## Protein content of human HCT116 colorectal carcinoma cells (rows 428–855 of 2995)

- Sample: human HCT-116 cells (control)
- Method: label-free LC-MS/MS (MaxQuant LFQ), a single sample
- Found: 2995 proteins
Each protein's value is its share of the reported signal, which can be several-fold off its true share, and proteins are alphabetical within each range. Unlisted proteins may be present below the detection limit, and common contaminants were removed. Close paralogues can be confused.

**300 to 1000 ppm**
Gene	Accession
ACTR1A	P61163
ACTR3/ACTR3B/ACTR3C	P61158
ADH5	P11766
AHSA1	O95433
AIMP1	Q12904
AK2	P54819
ALDH18A1	P54886
ANP32A/ANP32D/ANP32CP	P39687
APEX1	P27695
ATP2A2/ATP2A1/ATP2A3	P16615
CALU	O43852
CDV3	Q9UKY7
COPB1	P53618
COPB2	P35606
COPG1	Q9Y678
COX4I1	P13073
CTNNA1/CTNNA2/CTNNA3	P35221
CTNNB1	P35222
CTNND1	O60716
CTTN	Q14247
DBN1	Q16643
DDX21	Q9NR30
DLD	P09622
EIF3D	O15371
EIF3I	Q13347
EIF4B	P23588
EIF4H	Q15056
EIF5B	O60841
EWSR1	Q01844
FARSB	Q9NSD9
FAU	P62861
FEN1	P39748
GARS1	P41250
HADHA	P40939
HDGF	P51858
HDLBP	Q00341
HNRNPDL	O14979
HNRNPR	O43390
IMMT	Q16891
ITGB1	P05556
LAP3	P28838
LARS1	Q9P2J5
LGALS3	P17931
MAGEB2/MAGEB4/MAGEB10/…	O15479
MAP4	P27816
METAP2	P50579
MVP	Q14764
NAA15/NAA16	Q9BXJ9
NHERF1	O14745
OAT	P04181
OLA1	Q9NTK5
PALLD/MYPN	Q8WX93
PRPF19	Q9UMS4
PRPF8	Q6P2Q9
PRPS2	P11908
PSAT1	Q9Y617
PSMB2	P49721
PSMC4	P43686
PSMC5	P62195
PSMC6	P62333
PSMD6	Q15008
PUF60	Q9UHX1
PYGB	P11216
QARS1	P47897
RAD23B	P54727
RANGAP1	P46060
RBBP7	Q16576
RCN1	Q15293
RPL14	P50914
RPL22	P35268
RPN1	P04843
RPS29	P62273
SAFB	Q15424
SEPTIN2	Q15019
SEPTIN9	Q9UHD8
SLC2A1	P11166
SNRNP200	O75643
SNRPD2	P62316
SNRPF	P62306
SORD	Q00796
SRSF6	Q13247
SRSF7	Q16629
STAT1	P42224
STMN1/STMN2	P16949
STRAP	Q9Y3F4
TMPO	P42166
TUBA1C	Q9BQE3
UBAP2L	Q14157
USP5	P45974
XPO1	O14980
YWHAH	Q04917

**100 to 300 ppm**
Symbol	Protein id
ACADVL	P49748
ACIN1	Q9UKV3
ACO2	Q99798
ACTR2	P61160
ADIRF	Q15847
ADSL	P30566
AKR1A1	P14550
AKR1B1	P15121
ALDH7A1	P49419
ALDH9A1	P49189
ANP32B	Q92688
ANXA11	P50995
ANXA4	P09525
ANXA7	P20073
AP2A1	O95782
APEH	P13798
APMAP	Q9HDC9
APRT	P07741
ARCN1	P48444
ARF1/ARF3	P84077
ARPC1B	O15143
ARPC2	O15144
ATAD3A	Q9NVI7
ATP1B3	P54709
ATP5F1C	P36542
ATP5PB	P24539
ATP5PD	O75947
ATP5PF	P18859
ATP6V1A	P38606
BAG2	O95816
BAG3	O95817
BANF1	O75531
BCLAF1	Q9NYF8
BLMH	Q13867
BLVRB	P30043
BOLA2	Q9H3K6
BOP1	Q14137
BRIX1	Q8TDN6
BTF3	P20290
CAPG	P40121
CAPN1	P07384
CAPN2	P17655
CAPNS1/CAPNS2	P04632
CAPRIN1	Q14444
CAPZA2	P47755
CCAR2	Q8N163
CD44	P16070
CDC42	P60953
CDK1	P06493
CHD4	Q14839
CKAP4	Q07065
CKAP5	Q14008
CMBL	Q96DG6
CNDP2	Q96KP4
CNN2	Q99439
CNPY2	Q9Y2B0
CORO1B	Q9BR76
CORO1C/CORO6	Q9ULV4
COTL1	Q14019
COX5B	P10606
COX6B1	P14854
CRIP1	P50238
CSNK2A1/CSNK2A3	P68400
CSRP1	P21291
CTPS1	P17812
CTSB	P07858
CTSD	P07339
DAZAP1	Q96EP5
DCTN1	Q14203
DCTN2	Q13561
DCTPP1	Q9H773
DDOST	P39656
DDT/DDTL	P30046
DDX1	Q92499
DDX18	Q9NVP1
DDX42	Q86XP3
DDX46	Q7L014
DDX6	P26196
DNAJB1	P25685
DNAJB11	Q9UBS4
DNM1L	O00429
DNM2	P50570
DPP3	Q9NY33
DPYSL2	Q16555
DSG2	Q14126
DSP	P15924
DSTN	P60981
EHD4	Q9H223
EIF1/EIF1B	P41567
EIF2S2	P20042
EIF3F	O00303
EIF3H	O15372
EIF3K	Q9UBQ5
EIF4A2	Q14240
EIF4E	P06730
EIF4G2	P78344
ELAC2	Q9BQ52
ELOB	Q15370
ELOC	Q15369
EPB41L2/EPB41L3	O43491
EPHA2/EPHA6/EPHA4/…	P29317
ERO1A/ERO1B	Q96HE7
ERP29	P30040
ETF1	P62495
ETFA	P13804
ETFB	P38117
FDPS	P14324
FH	P07954
FHL2	Q14192
FKBP3	Q00688
FTSJ3	Q8IY81
FUBP3	Q96I24
FXR1	P51114
G3BP2	Q9UN86
GCN1	Q92616
GEMIN5	Q8TEQ6
GLOD4	Q9HC38
GLRX	P35754
GNAI2	P04899
GNB1/GNB3	P62873
GNPDA1	P46926
GRB2	P62993
GRHPR	Q9UBQ7
GRPEL1	Q9HAV7
GSPT1/GSPT2	P15170
GSS	P48637
GTF2I/GTF2IRD2/GTF2IRD2B	P78347
H1-0	P07305
HADHB	P55084
HARS1	P12081
HDAC1	Q13547
HEATR1	Q9H583
HNRNPH2	P55795
HNRNPH3	P31942
HNRNPUL1	Q9BUJ2
HNRNPUL2	Q1KMD3
HPRT1	P00492
HSD17B10	Q99714
HSD17B4	P51659
HSPH1	Q92598
IDE	P14735
IDH1	O75874
IDH2	P48735
IGF2BP2	Q9Y6M1
IMPA1	P29218
IPO7	O95373
ISYNA1	Q9NPH2
ITPRID2	P28290
JPT2	Q9H910
JUP	P14923
KHDRBS1/KHDRBS2	Q07666
LASP1	Q14847
LGALS3BP	Q08380
LONP1	P36776
LRRC47	Q8N1G4
LRRFIP1	Q32MZ4
LUC7L2	Q9Y383
LYAR	Q9NX58
MACROH2A1	O75367
MAGOHB	Q96A72
MANF	P55145
MAP2K1	Q02750
MARCKSL1	P49006
MARS1	P56192
METAP1	P53582
MRPL12	P52815
MRTO4	Q9UKD2
MTHFD1L	Q6UB35
MTPN	P58546
MYH10	P35580
MYL1/MYL3	P05976
MYO1B	O43795
MYO1C	O00159
MYOF	Q9NZM1
NAA10/NAA11	P41227
NAA50	Q9GZZ1
NAMPT	P43490
NAP1L4	Q99733
NAT10	Q9H0A0
NAXE	Q8NCW5
NDUFA8	P51970
NDUFS1	P28331
NOLC1	Q14978
NOP2	P46087
NOP56	O00567
NOP58	Q9Y2X3
NPM3	O75607
NSFL1C	Q9UNZ2
NSUN2	Q08J23
NUDT21	O43809
NUDT5	Q9UKK9
NUP93	Q8N1F7
NUTF2	P61970
OTUB1	Q96FW1
PABPC4/PABPC4L	Q13310
PACSIN2	Q9UNF0
PAFAH1B1	P43034
PAFAH1B2	P68402
PAFAH1B3	Q15102
PDHB	P11177
PDLIM1	O00151
PDLIM7	Q9NR12
PES1	O00541
PFAS	O15067
PFDN2	Q9UHV9
PFN2	P35080
PGAM5	Q96HS1
PGM1	P36871
PHGDH	O43175
PLS3	P13797
POLA1	P09884
POLR1C	O15160
PPAT	Q06203
PPID	Q08752
PPIF	P30405
PPM1G	O15355
PPP2CB	P62714
PRDX5	P30044
PRKAR1A	P10644
PRMT5	O14744
PSMA2	P25787
PSMB3	P49720
PSMB4	P28070
PSMB5	P28074
PSMC1	P62191
PSMC3	P17980
PSMD12	O00232
PSMD14	O00487
PSMD7	P51665
PSMD8	P48556
PSME2	Q9UL46
PSME3	P61289
PSPC1	Q8WXF1
PYCR1	P32322
RAB11B/RAB11A/RAB25	Q15907
RAB14	P61106
RAB1A	P62820
RAB5C/RAB5B	P51148
RAB6A/RAB6B/RAB39A/…	P20340
RALY	Q9UKM9
RANBP2/RGPD1/RGPD2/…	P49792
RAP1B/RAP1BL	P61224
RBM14	Q96PK6
RBM25	P49756
RBM4	Q9BWF3
RBM8A	Q9Y5S9
RCC2	Q9P258
RPA1	P27694
RPL22L1	Q6P5R6
RPL39P5/RPL39	Q59GN2
RPLP1	P05386
RPN2	P04844
RPS15	P62841
RPS23	P62266
RRBP1	Q9P2E9
RRM1	P23921
RRM2/RRM2B	P31350
RTCB	Q9Y3I0
RTN4	Q9NQC3
S100A10	P60903
S100A11	P31949
S100A13	Q99584
SAE1	Q9UBE0
SARNP	P82979
SARS1	P49591
SART3	Q15020
SDHA	P31040
SEPTIN11	Q9NVA2
SEPTIN7/SEPTIN14	Q16181
SERPINB6	P35237
SF1	Q15637
SF3A1	Q15459
SF3A3	Q12874
SGTA	O43765
SKP1	P63208
SLC25A6	P12236
SLIRP	Q9GZT3
SLTM	Q9NWH9
SMARCA5	O60264
SMC1A	Q14683
SNRNP40	Q96DI7
SNRNP70	P08621
SNRPD1	P62314
SQSTM1	Q13501
SRI	P30626
SRP9	P49458
SRRT	Q9BXP5
SSB	P05455
SSBP1	Q04837
STAU1	O95793
SUB1	P53999
SUGT1	Q9Y2Z0
TARDBP	Q13148
TARS1/TARS3	P26639
TCEA1/TCEA2	P23193
TCF25	Q9BQ70
TES	Q9UGI8
THOP1	P52888
THRAP3	Q9Y2W1
TJP1	Q07157
TMED10	P49755
TMOD3/TMOD1	Q9NYL9
TNPO1	Q92973
TOMM22	Q9NS69
TOMM40	O96008
TOP1	P11387
TPD52	P55327
TPD52L2	O43399
TPM2	P07951
TPR	P12270
TRIM25	Q14258
TRMT112	Q9UI30
TTLL12	Q14166
TUBA1A/TUBA3E	Q71U36
TUBB6	Q9BUF5
TWF1	Q12792
TXNDC17	Q9BRA2
TXNRD1	Q16881
U2AF1/U2AF1L4	Q01081
U2AF2	P26368
UBA2	Q9UBT2
UBE2I	P63279
UBE2L3	P68036
UBE2V1	Q13404
UGDH	O60701
UHRF1	Q96T88
UPF1	Q92900
USO1/DENND4C	O60763
USP10	Q14694
USP14	P54578
VAT1	Q99536
VDAC3	Q9Y277
VPS35	Q96QK1
WARS1	P23381
XRN2	Q9H0D6
YBX3	P16989
YTHDF2	Q9Y5A9